## Protein content of human A375 melanoma cells [1-225 of 8114]

A375 is a widely used human melanoma cell line, classed by its supplier as derived from a primary tumour, and carries an activating BRAF mutation. Cells were grown in DMEM with fetal bovine serum, harvested near confluence and lysed whole in urea before label-free data-independent acquisition mass spectrometry.

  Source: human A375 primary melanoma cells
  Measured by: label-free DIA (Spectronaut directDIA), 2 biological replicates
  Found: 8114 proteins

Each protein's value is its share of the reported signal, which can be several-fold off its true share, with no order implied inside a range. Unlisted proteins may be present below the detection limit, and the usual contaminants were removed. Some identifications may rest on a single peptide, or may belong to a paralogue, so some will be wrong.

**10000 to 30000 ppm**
gene	name
ACTG1	Actin, cytoplasmic 2
GAPDH	Glyceraldehyde-3-phosphate dehydrogenase
H2AC20/H2AC18	Histone H2A type 2-C
H2BC12/H2BC12L/H2BC5/…	Histone H2B type 1-K

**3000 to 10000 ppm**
symbol	description
ALDOA	Fructose-bisphosphate aldolase A
CFL1	Cofilin-1
EEF1A1	Elongation factor 1-alpha 1
ENO1	Alpha-enolase
GSN	Gelsolin
H1-3	Histone H1.3
HNRNPA2B1	Heterogeneous nuclear ribonucleoproteins A2/B1
HNRNPK	Heterogeneous nuclear ribonucleoprotein K
HSP90AB1	Heat shock protein HSP 90-beta
HSP90B1	Endoplasmin
HSPA8	Heat shock cognate 71 kDa protein
LMNA	Prelamin-A/C
NPM1	Nucleophosmin
PFN1	Profilin-1
PKM	Pyruvate kinase PKM
PPIA	Peptidyl-prolyl cis-trans isomerase A
S100A6	Protein S100-A6
TPI1	Triosephosphate isomerase
TUBA1B	Tubulin alpha-1B chain
TUBB4B	Tubulin beta-4B chain
VIM	Vimentin
YWHAB	14-3-3 protein beta/alpha

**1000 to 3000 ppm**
gene_name	protein_name
ACTB	Actin, cytoplasmic 1
ACTN1	Alpha-actinin-1
ACTN4	Alpha-actinin-4
ANKHD1	Ankyrin repeat and KH domain-containing protein 1
ANP32A	Acidic leucine-rich nuclear phosphoprotein 32 family member A
ANXA1	Annexin A1
ANXA2	Annexin A2
ANXA5	Annexin A5
ARHGDIA	Rho GDP-dissociation inhibitor 1
ATP5F1A	ATP synthase F(1) complex subunit alpha, mitochondrial
ATP5F1B	ATP synthase F(1) complex subunit beta, mitochondrial
C1QBP	Complement component 1 Q subcomponent-binding protein, mitochondrial
CALM1/CALM2/CALM3	Calmodulin-1
CALR	Calreticulin
CCT3	T-complex protein 1 subunit gamma
CCT4	T-complex protein 1 subunit delta
CCT8	T-complex protein 1 subunit theta
CLTC	Clathrin heavy chain 1
DDX39B	Spliceosome RNA helicase DDX39B
EEF1G	Elongation factor 1-gamma
EEF2	Elongation factor 2
EIF4A1	Eukaryotic initiation factor 4A-I
EIF4G3	Eukaryotic translation initiation factor 4 gamma 3
EIF5A	Eukaryotic translation initiation factor 5A-1
GANAB	Neutral alpha-glucosidase AB
GOT2	Aspartate aminotransferase, mitochondrial
GSTP1	Glutathione S-transferase P
H2AC21	Histone H2A type 2-B
H3-3A	Histone H3.3
H4C1	Histone H4
HMGA1	High mobility group protein HMG-I/HMG-Y
HNRNPA1	Heterogeneous nuclear ribonucleoprotein A1
HNRNPC	Heterogeneous nuclear ribonucleoproteins C1/C2
HNRNPD	Heterogeneous nuclear ribonucleoprotein D0
HNRNPH1	Heterogeneous nuclear ribonucleoprotein H
HNRNPM	Heterogeneous nuclear ribonucleoprotein M
HNRNPU	Heterogeneous nuclear ribonucleoprotein U
HSP90AA1	Heat shock protein HSP 90-alpha
HSP90AB3P	Putative heat shock protein HSP 90-beta-3
HSPA1A/HSPA1B	Heat shock 70 kDa protein 1A
HSPA5	Endoplasmic reticulum chaperone BiP
HSPA9	Stress-70 protein, mitochondrial
HSPD1	60 kDa heat shock protein, mitochondrial
HSPE1	10 kDa heat shock protein, mitochondrial
ILF2	Interleukin enhancer-binding factor 2
ILF3	Interleukin enhancer-binding factor 3
KHSRP	Far upstream element-binding protein 2
KPNB1	Importin subunit beta-1
LDHA	L-lactate dehydrogenase A chain
LDHB	L-lactate dehydrogenase B chain
LGALS1	Galectin-1
LMNB2	Lamin-B2
MACROH2A1	Core histone macro-H2A.1
MAGEA4	Melanoma-associated antigen 4
MDH2	Malate dehydrogenase, mitochondrial
MIF	Macrophage migration inhibitory factor
MTAP	S-methyl-5'-thioadenosine phosphorylase
NCL	Nucleolin
NME2	Nucleoside diphosphate kinase B
NONO	Non-POU domain-containing octamer-binding protein
PARK7	Parkinson disease protein 7
PCBP1	Poly(rC)-binding protein 1
PCBP2	Poly(rC)-binding protein 2
PDIA3	Protein disulfide-isomerase A3
PGAM1	Phosphoglycerate mutase 1
PGK1	Phosphoglycerate kinase 1
PHB1	Prohibitin 1
POTEF	POTE ankyrin domain family member F
PPIB	Peptidyl-prolyl cis-trans isomerase B
PRDX1	Peroxiredoxin-1
PRDX2	Peroxiredoxin-2
PRDX5	Peroxiredoxin-5, mitochondrial
PRDX6	Peroxiredoxin-6
PTBP1	Polypyrimidine tract-binding protein 1
PTMA	Prothymosin alpha
PYGB	Glycogen phosphorylase, brain form
RACK1	Small ribosomal subunit protein RACK1
RAN	GTP-binding nuclear protein Ran
RDX	Radixin
RPL11	Large ribosomal subunit protein uL5
RPL12	Large ribosomal subunit protein uL11
RPL13	Large ribosomal subunit protein eL13
RPL13A	Large ribosomal subunit protein uL13
RPL15	Large ribosomal subunit protein eL15
RPL18	Large ribosomal subunit protein eL18
RPL18A	Large ribosomal subunit protein eL20
RPL19	Large ribosomal subunit protein eL19
RPL23A	Large ribosomal subunit protein uL23
RPL27	Large ribosomal subunit protein eL27
RPL27A	Large ribosomal subunit protein uL15
RPL30	Large ribosomal subunit protein eL30
RPL31	Large ribosomal subunit protein eL31
RPL35	Large ribosomal subunit protein uL29
RPL4	Large ribosomal subunit protein uL4
RPL6	Large ribosomal subunit protein eL6
RPL7	Large ribosomal subunit protein uL30
RPL7A	Large ribosomal subunit protein eL8
RPL8	Large ribosomal subunit protein uL2
RPLP0	Large ribosomal subunit protein uL10
RPLP1	Large ribosomal subunit protein P1
RPLP2	Large ribosomal subunit protein P2
RPS10	Small ribosomal subunit protein eS10
RPS12	Small ribosomal subunit protein eS12
RPS13	Small ribosomal subunit protein uS15
RPS18	Small ribosomal subunit protein uS13
RPS19	Small ribosomal subunit protein eS19
RPS2	Small ribosomal subunit protein uS5
RPS20	Small ribosomal subunit protein uS10
RPS25	Small ribosomal subunit protein eS25
RPS27A	Ubiquitin-ribosomal protein eS31 fusion protein
RPS3	Small ribosomal subunit protein uS3
RPS3A	Small ribosomal subunit protein eS1
RPS4Y1	Small ribosomal subunit protein eS4, Y isoform 1
RPS6	Small ribosomal subunit protein eS6
RPS7	Small ribosomal subunit protein eS7
RPS8	Small ribosomal subunit protein eS8
RPSA	Small ribosomal subunit protein uS2
S100A11	Protein S100-A11
S100A13	Protein S100-A13
SET	Protein SET
SFPQ	Splicing factor, proline- and glutamine-rich
SH3BGRL3	SH3 domain-binding glutamic acid-rich-like protein 3
SH3RF1	E3 ubiquitin-protein ligase SH3RF1
SLC25A5	ADP/ATP translocase 2
SRSF1	Serine/arginine-rich splicing factor 1
SRSF2	Serine/arginine-rich splicing factor 2
SRSF3	Serine/arginine-rich splicing factor 3
STIP1	Stress-induced-phosphoprotein 1
SYNCRIP	Heterogeneous nuclear ribonucleoprotein Q
TKT	Transketolase
TRIM28	Transcription intermediary factor 1-beta
TUBB	Tubulin beta chain
TUBB2A	Tubulin beta-2A chain
TUFM	Elongation factor Tu, mitochondrial
TXN	Thioredoxin
UBA1	Ubiquitin-like modifier-activating enzyme 1
VCP	Transitional endoplasmic reticulum ATPase
YWHAE	14-3-3 protein epsilon
YWHAG	14-3-3 protein gamma
YWHAZ	14-3-3 protein zeta/delta

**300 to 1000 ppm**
gene_name	protein_name
ACOT7	Cytosolic acyl coenzyme A thioester hydrolase
AHNAK	Neuroblast differentiation-associated protein AHNAK
APRT	Adenine phosphoribosyltransferase
ARF1	ADP-ribosylation factor 1
CCT2	T-complex protein 1 subunit beta
CCT5	T-complex protein 1 subunit epsilon
CCT6A	T-complex protein 1 subunit zeta
CCT7	T-complex protein 1 subunit eta
CLIC1	Chloride intracellular channel protein 1
DDX17	Probable ATP-dependent RNA helicase DDX17
DHX9	ATP-dependent RNA helicase A
EFTUD2	116 kDa U5 small nuclear ribonucleoprotein component
FAU	Ubiquitin-like FUBI-ribosomal protein eS30 fusion protein
FKBP4	Peptidyl-prolyl cis-trans isomerase FKBP4
GDI2	Rab GDP dissociation inhibitor beta
GPI	Glucose-6-phosphate isomerase
GSTO1	Glutathione S-transferase omega-1
HDGF	Hepatoma-derived growth factor
HNRNPDL	Heterogeneous nuclear ribonucleoprotein D-like
HNRNPR	Heterogeneous nuclear ribonucleoprotein R
HSPA4	Heat shock 70 kDa protein 4
HYOU1	Hypoxia up-regulated protein 1
IMPDH2	Inosine-5'-monophosphate dehydrogenase 2
KIF5B	Kinesin-1 heavy chain
MDH1	Malate dehydrogenase, cytoplasmic
NACA	Nascent polypeptide-associated complex subunit alpha, muscle-specific form
NES	Nestin
PABPC1	Polyadenylate-binding protein 1
PDIA6	Protein disulfide-isomerase A6
PHB2	Prohibitin-2
PRDX3	Thioredoxin-dependent peroxide reductase, mitochondrial
PRKCSH	Glucosidase 2 subunit beta
RPL17	Large ribosomal subunit protein uL22
RPL22	Large ribosomal subunit protein eL22
RPL23	Large ribosomal subunit protein uL14
RPL3	Large ribosomal subunit protein uL3
RPL35A	Large ribosomal subunit protein eL33
RPL36	Large ribosomal subunit protein eL36
RPL9	Large ribosomal subunit protein uL6
RPS14	Small ribosomal subunit protein uS11
RPS15A	Small ribosomal subunit protein uS8
RPS21	Small ribosomal subunit protein eS21
RPS28	Small ribosomal subunit protein eS28
RPS4X	Small ribosomal subunit protein eS4, X isoform
RPS5	Small ribosomal subunit protein uS7
RUVBL1	RuvB-like 1
SERBP1	SERPINE1 mRNA-binding protein 1
SLAMF1	Signaling lymphocytic activation molecule
SNRPA	U1 small nuclear ribonucleoprotein A
SNRPB	Small nuclear ribonucleoprotein-associated proteins B and B'
SNRPD3	Small nuclear ribonucleoprotein Sm D3
SSBP1	Single-stranded DNA-binding protein, mitochondrial
STMN1	Stathmin
STOML2	Stomatin-like protein 2, mitochondrial
TAF15	TATA-binding protein-associated factor 2N
TAGLN2	Transgelin-2
TMSB10	Thymosin beta-10
TPD52L2	Tumor protein D54
UBE2N	Ubiquitin-conjugating enzyme E2 N

Core histones, cytoplasmic actin, tubulins, glycolytic enzymes such as GAPDH and alpha-enolase, and chaperones make up the most abundant proteins, as expected for a proliferating cultured line. Vimentin is high, consistent with the mesenchymal-like character of melanoma cells, and S100A6 and annexin A1 are also prominent.